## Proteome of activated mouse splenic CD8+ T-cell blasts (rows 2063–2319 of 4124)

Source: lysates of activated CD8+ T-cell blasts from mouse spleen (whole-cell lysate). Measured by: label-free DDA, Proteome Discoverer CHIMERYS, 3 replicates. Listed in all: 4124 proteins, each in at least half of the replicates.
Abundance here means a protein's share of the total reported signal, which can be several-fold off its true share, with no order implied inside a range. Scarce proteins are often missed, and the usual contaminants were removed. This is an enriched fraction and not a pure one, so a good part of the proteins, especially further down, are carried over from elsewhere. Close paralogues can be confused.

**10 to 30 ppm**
Abi1 (Abl interactor 1) [Q8CBW3]: usual location: cytoplasm and nucleus; Abracl (Costars family protein ABRACL) [Q4KML4]; Acadm (Medium-chain specific acyl-CoA dehydrogenase, mitochondrial) [P45952]: usual location: mitochondrion; Ak3 (GTP:AMP phosphotransferase AK3, mitochondrial) [Q9WTP7]: usual location: mitochondrion; Akr1c13 (Aldo-keto reductase family 1 member C13) [Q8VC28]; Akr7a2 (Aflatoxin B1 aldehyde reductase member 2) [Q8CG76]: usual location: mitochondrion and Golgi; Akt1 (RAC-alpha serine/threonine-protein kinase) [P31750]: usual location: cytoplasm and nucleus; Akt2 (RAC-beta serine/threonine-protein kinase) [Q60823]: usual location: cytoplasm and nucleus; Alad (Delta-aminolevulinic acid dehydratase) [P10518]: usual location: cytoplasm and cytosol; Aldh1b1 (Aldehyde dehydrogenase X, mitochondrial) [Q9CZS1]: usual location: mitochondrion; Alg5 (Dolichyl-phosphate beta-glucosyltransferase) [Q9DB25]: usual location: endoplasmic reticulum; Anln (Anillin) [Q8K298]: usual location: nucleus and cytoplasm; Ap3m1 (AP-3 complex subunit mu-1) [Q9JKC8]: usual location: Golgi and cytoplasmic vesicle membrane; Apmap (Adipocyte plasma membrane-associated protein) [Q9D7N9]: usual location: membrane; Apool (MICOS complex subunit Mic27) [Q78IK4]: usual location: mitochondrion; Armc8 (Armadillo repeat-containing protein 8) [Q9DBR3]: usual location: nucleus and cytoplasm; Arrdc1 (Arrestin domain-containing protein 1) [Q99KN1]: usual location: cell membrane.
Asrgl1 (Isoaspartyl peptidase/L-asparaginase) [Q8C0M9]: usual location: cytoplasm; Atg3 (Ubiquitin-like-conjugating enzyme ATG3) [Q9CPX6]: usual location: cytoplasm; Atp11b (Phospholipid-transporting ATPase IF) [Q6DFW5]: usual location: recycling endosome membrane and early endosome; B2m (Beta-2-microglobulin) [P01887]: usual location: secreted; Bin1 (Myc box-dependent-interacting protein 1) [O08539]: usual location: nucleus and cytoplasm; Bri3bp (BRI3-binding protein) [Q8BXV2]: usual location: mitochondrion; Brox (BRO1 domain-containing protein BROX) [Q8K2Q7]: usual location: nucleus; C2cd5 (C2 domain-containing protein 5) [Q7TPS5]: usual location: cytoplasmic vesicle membrane and cytoplasm; Cc2d1a (Coiled-coil and C2 domain-containing protein 1A) [Q8K1A6]: usual location: cytoplasm and nucleus; Cd3d (T-cell surface glycoprotein CD3 delta chain) [P04235]: usual location: membrane; Cd84 (SLAM family member 5) [Q18PI6]: usual location: cell membrane; Cdipt (CDP-diacylglycerol--inositol 3-phosphatidyltransferase) [Q8VDP6]: usual location: endoplasmic reticulum and cell membrane; Cdk9 (Cyclin-dependent kinase 9) [Q99J95]: usual location: nucleus and cytoplasm; Cdv3 (Protein CDV3) [Q4VAA2]: usual location: cytoplasm; Celf1 (CUGBP Elav-like family member 1) [P28659]: usual location: nucleus and cytoplasm; Cfap20 (Cilia- and flagella-associated protein 20) [Q8BTU1]: usual location: nucleus and cytoplasm; Cfdp1 (Craniofacial development protein 1) [O88271]: usual location: chromosome and centromere.
Chaf1b (Chromatin assembly factor 1 subunit B) [Q9D0N7]: usual location: nucleus and cytoplasm; Chd1l (Chromodomain-helicase-DNA-binding protein 1-like) [Q9CXF7]: usual location: nucleus and chromosome; Chmp1b1 (Charged multivesicular body protein 1B1) [Q99LU0]: usual location: cytoplasm and cytosol; Chmp4b (Charged multivesicular body protein 4b) [Q9D8B3]: usual location: cytoplasm and cytosol; Chrac1 (Chromatin accessibility complex protein 1) [Q9JKP8]: usual location: nucleus; Cisd2 (CDGSH iron-sulfur domain-containing protein 2) [Q9CQB5]: usual location: endoplasmic reticulum and mitochondrion; Ckap2 (Cytoskeleton-associated protein 2) [Q3V1H1]: usual location: cytoplasm and cytoskeleton; Clasp1 (CLIP-associating protein 1) [Q80TV8]: usual location: cytoplasm and cytoskeleton; Clasp2 (CLIP-associating protein 2) [Q8BRT1]: usual location: cytoplasm and cytoskeleton; Clybl (Citramalyl-CoA lyase, mitochondrial) [Q8R4N0]: usual location: mitochondrion; Cmpk2 (UMP-CMP kinase 2, mitochondrial) [Q3U5Q7]: usual location: mitochondrion; Cnot3 (CCR4-NOT transcription complex subunit 3) [Q8K0V4]: usual location: nucleus and cytoplasm; Colgalt1 (Procollagen galactosyltransferase 1) [Q8K297]: usual location: endoplasmic reticulum; Commd2 (COMM domain-containing protein 2) [Q8BXC6]: usual location: cytoplasm; Comt (Catechol O-methyltransferase) [O88587]: usual location: cytoplasm and cell membrane; Copg2 (Coatomer subunit gamma-2) [Q9QXK3]: usual location: cytoplasm and cytosol; Crtam (Cytotoxic and regulatory T-cell molecule) [Q149L7]: usual location: cell membrane.
Ctr9 (RNA polymerase-associated protein CTR9 homolog) [Q62018]: usual location: nucleus; Ctsa (Lysosomal protective protein) [P16675]: usual location: lysosome; Ctss (Cathepsin S) [O70370]: usual location: lysosome and secreted; Cwf19l1 (CWF19-like protein 1) [Q8CI33]; Cybc1 (Cytochrome b-245 chaperone 1) [Q3TYS2]: usual location: endoplasmic reticulum; Cytip (Cytohesin-interacting protein) [Q91VY6]: usual location: cytoplasm and early endosome; Dbi (Acyl-CoA-binding protein) [P31786]: usual location: endoplasmic reticulum and Golgi; Dcun1d1 (DCN1-like protein 1) [Q9QZ73]: usual location: nucleus and cytoplasm; Ddx20 (Probable ATP-dependent RNA helicase DDX20) [Q9JJY4]: usual location: cytoplasm and nucleus; Ddx49 (Probable ATP-dependent RNA helicase DDX49) [Q4FZF3]: usual location: nucleus and nucleolus; Ddx54 (ATP-dependent RNA helicase DDX54) [Q8K4L0]: usual location: nucleus and nucleolus; Degs1 (Sphingolipid delta(4)-desaturase DES1) [O09005]: usual location: mitochondrion and endoplasmic reticulum; Dennd2d (DENN domain-containing protein 2D) [Q91VV4]: usual location: cytoplasm; Denr (Density-regulated protein) [Q9CQJ6]: usual location: cytoplasm; Dgka (Diacylglycerol kinase alpha) [O88673]: usual location: cytoplasm and cytosol; Dhps (Deoxyhypusine synthase) [Q3TXU5]; Dhrs7 (Dehydrogenase/reductase SDR family member 7) [Q9CXR1]: usual location: endoplasmic reticulum.
Dhx36 (ATP-dependent DNA/RNA helicase DHX36) [Q8VHK9]: usual location: nucleus and cytoplasm; Dnajb6 (DnaJ homolog subfamily B member 6) [O54946]: usual location: cytoplasm and perinuclear region; Dohh (Deoxyhypusine hydroxylase) [Q99LN9]; Dph5 (Diphthine methyl ester synthase) [Q9CWQ0]; Dstn (Destrin) [Q9R0P5]; Dynll1 (Dynein light chain 1, cytoplasmic) [P63168]: usual location: cytoplasm and cytoskeleton; Ebp (3-beta-hydroxysteroid-Delta(8),Delta(7)-isomerase) [P70245]: usual location: endoplasmic reticulum and nucleus; Elp3 (Elongator complex protein 3) [Q9CZX0]: usual location: cytoplasm and nucleus; Eno3 (Beta-enolase) [P21550]: usual location: cytoplasm; Esf1 (ESF1 homolog) [Q3V1V3]: usual location: nucleus and nucleolus; Exosc3 (Exosome complex component RRP40) [Q7TQK4]: usual location: cytoplasm and nucleus; Faah (Fatty-acid amide hydrolase 1) [O08914]: usual location: endoplasmic reticulum and Golgi; Fam151b (Protein FAM151B) [D3YUE4]; Fam98a (Protein FAM98A) [Q3TJZ6]; Fis1 (Mitochondrial fission 1 protein) [Q9CQ92]: usual location: mitochondrion and peroxisome; Foxp1 (Forkhead box protein P1) [P58462]: usual location: nucleus; Frs2 (Fibroblast growth factor receptor substrate 2) [Q8C180]: usual location: membrane.
Galnt3 (Polypeptide N-acetylgalactosaminyltransferase 3) [P70419]: usual location: Golgi; Gapvd1 (GTPase-activating protein and VPS9 domain-containing protein 1) [Q6PAR5]: usual location: membrane and endosome; Gatd3 (Glutamine amidotransferase-like class 1 domain-containing protein 3, mitochondrial) [Q9D172]: usual location: mitochondrion; Gdi1 (Rab GDP dissociation inhibitor alpha) [P50396]: usual location: cytoplasm and Golgi; Ggct (Gamma-glutamylcyclotransferase) [Q9D7X8]; Gimap1 (GTPase IMAP family member 1) [P70224]: usual location: endoplasmic reticulum and Golgi; Gimap8 (GTPase IMAP family member 8) [Q75N62]: usual location: endoplasmic reticulum and Golgi; Glrx (Glutaredoxin-1) [Q9QUH0]: usual location: cytoplasm; Gm2a (Ganglioside GM2 activator) [Q60648]: usual location: lysosome; Gmip (GEM-interacting protein) [Q6PGG2]; Gpd1l (Glycerol-3-phosphate dehydrogenase 1-like protein) [Q3ULJ0]: usual location: cytoplasm; Gpsm3 (G-protein-signaling modulator 3) [Q3U1Z5]: usual location: cytoplasm; Gss (Glutathione synthetase) [P51855]; Gstt2 (Glutathione S-transferase theta-2) [Q61133]: usual location: cytoplasm and cytosol; Hnrnph2 (Heterogeneous nuclear ribonucleoprotein H2) [P70333]: usual location: nucleus and nucleoplasm; Igbp1 (Immunoglobulin-binding protein 1) [Q61249]: usual location: cytoplasm; Il2rg (Cytokine receptor common subunit gamma) [P34902]: usual location: cell membrane and cell surface.
Ilkap (Integrin-linked kinase-associated serine/threonine phosphatase 2C) [Q8R0F6]: usual location: cytoplasm; Ints1 (Integrator complex subunit 1) [Q6P4S8]: usual location: nucleus; Ipo9 (Importin-9) [Q91YE6]: usual location: cytoplasm and nucleus; Ist1 (IST1 homolog) [Q9CX00]: usual location: cytoplasmic vesicle and cytoplasm; Kbtbd11 (Kelch repeat and BTB domain-containing protein 11) [Q8BNW9]; Kntc1 (Kinetochore-associated protein 1) [Q8C3Y4]: usual location: cytoplasm and nucleus; Lars2 (Probable leucine--tRNA ligase, mitochondrial) [Q8VDC0]: usual location: mitochondrion; Lig3 (DNA ligase 3) [P97386]: usual location: nucleus; Lilrb4a (Leukocyte immunoglobulin-like receptor subfamily B member 4A) [Q64281]: usual location: cell membrane; Lsg1 (Large subunit GTPase 1 homolog) [Q3UM18]: usual location: cytoplasm and endoplasmic reticulum; Lsm2 (U6 snRNA-associated Sm-like protein LSm2) [O35900]: usual location: nucleus; Luc7l (Putative RNA-binding protein Luc7-like 1) [Q9CYI4]; Malt1 (Mucosa-associated lymphoid tissue lymphoma translocation protein 1 homolog) [Q2TBA3]: usual location: cytoplasm and perinuclear region; Mapk3 (Mitogen-activated protein kinase 3) [Q63844]: usual location: cytoplasm and nucleus; Mapkapk2 (MAP kinase-activated protein kinase 2) [P49138]: usual location: cytoplasm and nucleus; Mbd2 (Methyl-CpG-binding domain protein 2) [Q9Z2E1]: usual location: nucleus and chromosome; Mfge8 (Lactadherin) [P21956]: usual location: membrane and secreted.
Mix23 (Protein MIX23) [Q8R3Q6]; Mms19 (MMS19 nucleotide excision repair protein homolog) [Q9D071]: usual location: nucleus and cytoplasm; Morf4l1 (Mortality factor 4-like protein 1) [P60762]: usual location: nucleus; Morf4l2 (Mortality factor 4-like protein 2) [Q9R0Q4]: usual location: nucleus; Mpdu1 (Mannose-P-dolichol utilization defect 1 protein) [Q9R0Q9]: usual location: membrane; Mpp1 (55 kDa erythrocyte membrane protein) [P70290]: usual location: cell membrane and cell projection; Mre11 (Double-strand break repair protein MRE11) [Q61216]: usual location: nucleus and chromosome; Mrpl1 (Large ribosomal subunit protein uL1m) [Q99N96]: usual location: mitochondrion; Mrpl11 (Large ribosomal subunit protein uL11m) [Q9CQF0]: usual location: mitochondrion; Mrpl19 (Large ribosomal subunit protein bL19m) [Q9D338]: usual location: mitochondrion; Mrpl21 (Large ribosomal subunit protein bL21m) [Q9D1N9]: usual location: mitochondrion; Mrps34 (Small ribosomal subunit protein mS34) [Q9JIK9]: usual location: mitochondrion; Msra (Mitochondrial peptide methionine sulfoxide reductase) [Q9D6Y7]: usual location: mitochondrion and cytoplasm; Mta3 (Metastasis-associated protein MTA3) [Q924K8]: usual location: nucleus and cytoplasm; Mtarc2 (Mitochondrial amidoxime reducing component 2) [Q922Q1]: usual location: mitochondrion and peroxisome; Mtpap (Poly(A) RNA polymerase, mitochondrial) [Q9D0D3]: usual location: cytoplasm and mitochondrion; Myh14 (Myosin-14) [Q6URW6].
Myo10 (Unconventional myosin-X) [F8VQB6]: usual location: cytoplasm and cytosol; Myo18a (Unconventional myosin-XVIIIa) [Q9JMH9]: usual location: Golgi and cytoplasm; Naa40 (N-alpha-acetyltransferase 40) [Q8VE10]: usual location: cytoplasm and nucleus; Ncbp2 (Nuclear cap-binding protein subunit 2) [Q9CQ49]: usual location: nucleus and cytoplasm; Ndufb5 (NADH dehydrogenase [ubiquinone] 1 beta subcomplex subunit 5, mitochondrial) [Q9CQH3]: usual location: mitochondrion; Nedd1 (Protein NEDD1) [P33215]: usual location: cytoplasm and cytoskeleton; Nedd4 (E3 ubiquitin-protein ligase NEDD4) [P46935]: usual location: cytoplasm and nucleus; Nfyc (Nuclear transcription factor Y subunit gamma) [P70353]: usual location: nucleus; Ngly1 (Peptide-N(4)-(N-acetyl-beta-glucosaminyl)asparagine amidase) [Q9JI78]: usual location: cytoplasm; Nle1 (Notchless protein homolog 1) [Q8VEJ4]: usual location: nucleus and nucleolus; Nol9 (Polynucleotide 5'-hydroxyl-kinase NOL9) [Q3TZX8]: usual location: nucleus and nucleolus; Nop9 (Nucleolar protein 9) [Q8BMC4]; Nploc4 (Nuclear protein localization protein 4 homolog) [P60670]: usual location: cytoplasm and cytosol; Nt5dc1 (5'-nucleotidase domain-containing protein 1) [Q8C5P5]; Nubp2 (Cytosolic Fe-S cluster assembly factor NUBP2) [Q9R061]: usual location: nucleus and cytoplasm; Nudcd1 (NudC domain-containing protein 1) [Q6PIP5]: usual location: cytoplasm and nucleus; Nudcd2 (NudC domain-containing protein 2) [Q9CQ48]: usual location: chromosome and centromere.
Nudt16 (U8 snoRNA-decapping enzyme) [Q6P3D0]: usual location: nucleus and nucleolus; Nup35 (Nucleoporin NUP35) [Q8R4R6]: usual location: nucleus and nuclear pore complex; Ogfr (Opioid growth factor receptor) [Q99PG2]: usual location: cytoplasm and nucleus; Osbpl3 (Oxysterol-binding protein-related protein 3) [Q9DBS9]: usual location: endoplasmic reticulum and cytoplasm; Osgep (tRNA N6-adenosine threonylcarbamoyltransferase) [Q8BWU5]: usual location: cytoplasm and nucleus; Otulin (Ubiquitin thioesterase otulin) [Q3UCV8]: usual location: cytoplasm; Pafah1b3 (Platelet-activating factor acetylhydrolase IB subunit alpha1) [Q61205]: usual location: cytoplasm; Parn (Poly(A)-specific ribonuclease PARN) [Q8VDG3]: usual location: nucleus and cytoplasm; Pcmt1 (Protein-L-isoaspartate(D-aspartate) O-methyltransferase) [P23506]: usual location: cytoplasm and cytosol; Pdk1 ([Pyruvate dehydrogenase (acetyl-transferring)] kinase isozyme 1, mitochondrial) [Q8BFP9]: usual location: mitochondrion; Pfdn5 (Prefoldin subunit 5) [Q9WU28]: usual location: nucleus; Pgm3 (Phosphoacetylglucosamine mutase) [Q9CYR6]; Phpt1 (14 kDa phosphohistidine phosphatase) [Q9DAK9]: usual location: cytoplasm; Pik3r1 (Phosphatidylinositol 3-kinase regulatory subunit alpha) [P26450]; Pitpnm1 (Membrane-associated phosphatidylinositol transfer protein 1) [O35954]: usual location: cytoplasm and Golgi; Plekha2 (Pleckstrin homology domain-containing family A member 2) [Q9ERS5]: usual location: cytoplasm and cell membrane; Plin3 (Perilipin-3) [Q9DBG5]: usual location: lipid droplet and endosome membrane.
Pnpt1 (Polyribonucleotide nucleotidyltransferase 1, mitochondrial) [Q8K1R3]: usual location: cytoplasm and mitochondrion; Pold3 (DNA polymerase delta subunit 3) [Q9EQ28]: usual location: cytoplasm and nucleus; Ppie (Peptidyl-prolyl cis-trans isomerase E) [Q9QZH3]: usual location: nucleus; Ppm1f (Protein phosphatase 1F) [Q8CGA0]; Ppme1 (Protein phosphatase methylesterase 1) [Q8BVQ5]; Ppp3r1 (Calcineurin subunit B type 1) [Q63810]: usual location: cytoplasm and cytosol; Ppp4r2 (Serine/threonine-protein phosphatase 4 regulatory subunit 2) [Q0VGB7]: usual location: cytoplasm and cytoskeleton; Ppwd1 (Peptidylprolyl isomerase domain and WD repeat-containing protein 1) [Q8CEC6]: usual location: nucleus; Prelid1 (PRELI domain-containing protein 1, mitochondrial) [Q8R107]: usual location: mitochondrion; Prex1 (Phosphatidylinositol 3,4,5-trisphosphate-dependent Rac exchanger 1 protein) [Q69ZK0]: usual location: cytoplasm and cytosol; Prkag1 (5'-AMP-activated protein kinase subunit gamma-1) [O54950]; Prrc2a (Protein PRRC2A) [Q7TSC1]: usual location: cytoplasm and nucleus; Psap (Prosaposin) [Q61207]: usual location: secreted and lysosome; Psmg4 (Proteasome assembly chaperone 4) [P0C7N9]; Ptma (Prothymosin alpha) [P26350]: usual location: nucleus; Pum2 (Pumilio homolog 2) [Q80U58]: usual location: cytoplasm and cytoplasmic granule; QNG1 (Queuosine 5'-phosphate N-glycosylase/hydrolase) [G3X8U3].
Ranbp9 (Ran-binding protein 9) [P69566]: usual location: cytoplasm and cell membrane; Rap1a (Ras-related protein Rap-1A) [P62835]: usual location: cell membrane and cell junction; Rasa3 (Ras GTPase-activating protein 3) [Q60790]; Rassf2 (Ras association domain-containing protein 2) [Q8BMS9]: usual location: nucleus and cytoplasm; Rbbp5 (Retinoblastoma-binding protein 5) [Q8BX09]: usual location: nucleus; Rbm10 (RNA-binding protein 10) [Q99KG3]: usual location: nucleus; Rbm15 (RNA-binding protein 15) [Q0VBL3]: usual location: nucleus and nucleoplasm; Rheb (GTP-binding protein Rheb) [Q921J2]: usual location: endomembrane system and lysosome; Rhof (Rho-related GTP-binding protein RhoF) [Q8BYP3]: usual location: cell membrane and cytoplasm; Ric8a (Chaperone Ric-8A) [Q3TIR3]: usual location: cytoplasm and cell cortex; Rnf2 (E3 ubiquitin-protein ligase RING2) [Q9CQJ4]: usual location: nucleus and cytoplasm; Rras (Ras-related protein R-Ras) [P10833]: usual location: cell membrane; Rrbp1 (Ribosome-binding protein 1) [Q99PL5]: usual location: endoplasmic reticulum; RtcA (RNA 3'-terminal phosphate cyclase) [Q9D7H3]: usual location: nucleus and nucleoplasm; S100a13 (Protein S100-A13) [P97352]: usual location: cytoplasm and secreted; Sar1a (Small COPII coat GTPase SAR1A) [P36536]: usual location: endoplasmic reticulum and Golgi; Scarb1 (Scavenger receptor class B member 1) [Q61009]: usual location: cell membrane and membrane.
Scarb2 (Lysosome membrane protein 2) [O35114]: usual location: lysosome; Scp2 (Sterol carrier protein 2) [P32020]: usual location: cytoplasm and peroxisome; Sec62 (Translocation protein SEC62) [Q8BU14]: usual location: endoplasmic reticulum; Setd3 (Actin-histidine N-methyltransferase) [Q91WC0]: usual location: cytoplasm and nucleus; Sgpp1 (Sphingosine-1-phosphate phosphatase 1) [Q9JI99]: usual location: endoplasmic reticulum and cell membrane; Slc25a1 (Tricarboxylate transport protein, mitochondrial) [Q8JZU2]: usual location: mitochondrion; Slc25a40 (Mitochondrial glutathione transporter SLC25A40) [Q8BGP6]: usual location: mitochondrion; Slc2a3 (Solute carrier family 2, facilitated glucose transporter member 3) [P32037]: usual location: cell membrane and perikaryon; Slc35b3 (Adenosine 3'-phospho 5'-phosphosulfate transporter 2) [Q922Q5]: usual location: Golgi; Slc38a2 (Sodium-coupled neutral amino acid symporter 2) [Q8CFE6]: usual location: cell membrane; Slk (STE20-like serine/threonine-protein kinase) [O54988]: usual location: cytoplasm; Slx9 (Ribosome biogenesis protein SLX9 homolog) [P58468]: usual location: nucleus and nucleolus; Smad3 (Mothers against decapentaplegic homolog 3) [Q8BUN5]: usual location: cytoplasm and nucleus; Smc6 (Structural maintenance of chromosomes protein 6) [Q924W5]: usual location: nucleus and chromosome; Smyd2 (N-lysine methyltransferase SMYD2) [Q8R5A0]: usual location: cytoplasm and cytosol; Snap29 (Synaptosomal-associated protein 29) [Q9ERB0]: usual location: cytoplasm and Golgi; Snf8 (Vacuolar-sorting protein SNF8) [Q9CZ28]: usual location: cytoplasm and endosome membrane.
Snrpb2 (U2 small nuclear ribonucleoprotein B'') [Q9CQI7]: usual location: nucleus; Snrpf (Small nuclear ribonucleoprotein F) [P62307]: usual location: cytoplasm and cytosol; Sqstm1 (Sequestosome-1) [Q64337]: usual location: cytoplasmic vesicle and autophagosome; Sra1 (Steroid receptor RNA activator 1) [Q80VJ2]: usual location: nucleus and cytoplasm; Srsf4 (Serine/arginine-rich splicing factor 4) [Q8VE97]: usual location: nucleus; Stim1 (Stromal interaction molecule 1) [P70302]: usual location: cell membrane and endoplasmic reticulum; Sytl1 (Synaptotagmin-like protein 1) [Q99N80]: usual location: endomembrane system and cell membrane; Terf2 (Telomeric repeat-binding factor 2) [O35144]: usual location: nucleus and chromosome; Tex10 (Testis-expressed protein 10) [Q3URQ0]: usual location: nucleus and nucleolus; Tfip11 (Tuftelin-interacting protein 11) [Q9ERA6]: usual location: cytoplasm and nucleus; Thg1l (Probable tRNA(His) guanylyltransferase) [Q9CY52]: usual location: cytoplasm and mitochondrion; Tma16 (Translation machinery-associated protein 16) [Q9CR02]: usual location: nucleus; Tmem201 (Transmembrane protein 201) [A2A8U2]: usual location: nucleus; Tmem30a (Cell cycle control protein 50A) [Q8VEK0]: usual location: membrane and cell membrane; Tnfaip3 (Tumor necrosis factor alpha-induced protein 3) [Q60769]: usual location: cytoplasm and nucleus; Toe1 (Target of EGR1 protein 1) [Q9D2E2]: usual location: nucleus and nucleolus; Tomm20 (Mitochondrial import receptor subunit TOM20 homolog) [Q9DCC8]: usual location: mitochondrion.
Tomm22 (Mitochondrial import receptor subunit TOM22 homolog) [Q9CPQ3]: usual location: mitochondrion; Tprn (Taperin) [A2AI08]: usual location: cell projection and stereocilium; Twf1 (Twinfilin-1) [Q91YR1]: usual location: cytoplasm and cytoskeleton; Ube4b (Ubiquitin conjugation factor E4 B) [Q9ES00]: usual location: cytoplasm and nucleus; Ubl4a (Ubiquitin-like protein 4A) [P21126]: usual location: cytoplasm and cytosol; Ucp2 (Dicarboxylate carrier UCP2) [P70406]: usual location: mitochondrion; Ufc1 (Ubiquitin-fold modifier-conjugating enzyme 1) [Q9CR09]; Utp3 (Something about silencing protein 10) [Q9JI13]: usual location: nucleus and nucleolus; Vac14 (Protein VAC14 homolog) [Q80WQ2]: usual location: endosome membrane and microsome membrane; Vcl (Vinculin) [Q64727]: usual location: cell membrane and cell junction; Wbp11 (WW domain-binding protein 11) [Q923D5]: usual location: nucleus and cytoplasm; Wdr5 (WD repeat-containing protein 5) [P61965]: usual location: nucleus; Xpo4 (Exportin-4) [Q9ESJ0]: usual location: cytoplasm and nucleus; Zfr (Zinc finger RNA-binding protein) [O88532]: usual location: nucleus and cytoplasm; Znrd2 (Protein ZNRD2) [P56873]: usual location: cytoplasm; Zpr1 (Zinc finger protein ZPR1) [Q62384]: usual location: nucleus and cytoplasm; Zw10 (Centromere/kinetochore protein zw10 homolog) [O54692]: usual location: cytoplasm and endoplasmic reticulum.
Zwilch (Protein zwilch homolog) [Q8R060]: usual location: chromosome and centromere; Zyx (Zyxin) [Q62523]: usual location: cytoplasm and cytoskeleton.